== ptxB (Pertussis toxin subunit 2) in Bordetella pertussis ==

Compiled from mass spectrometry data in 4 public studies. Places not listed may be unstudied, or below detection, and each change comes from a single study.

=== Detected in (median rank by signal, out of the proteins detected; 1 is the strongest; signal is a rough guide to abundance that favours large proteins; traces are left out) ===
* cultured cells [rank 260 of 1500 (3 studies, 250 to 1000)]

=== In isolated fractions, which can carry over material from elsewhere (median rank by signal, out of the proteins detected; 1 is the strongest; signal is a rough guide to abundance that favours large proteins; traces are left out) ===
* cultured cells, culture medium [rank 20 of 710 (1 study)]

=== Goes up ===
* hfq deletion vs wild type, both in iron-replete medium [Bordetella pertussis Tohama I cultured in Steiner-Scholte medium]: 2.5x (n=4)
* iron-depleted vs iron-replete medium, wild type [Bordetella pertussis Tohama I cultured in Steiner-Scholte medium]: 2.7x (n=4)

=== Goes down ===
* JN1 rplN 5'-UTR mutant vs wild type [TCA-precipitated culture supernatant of Bordetella pertussis Tohama I grown in Stainer-Scholte medium]: 210x (n=3)
* 50 mM MgSO4 modulating conditions vs non-modulating conditions, in wild type [Bordetella pertussis Tohama I cells grown in Stainer-Scholte medium]: 9x (n=5)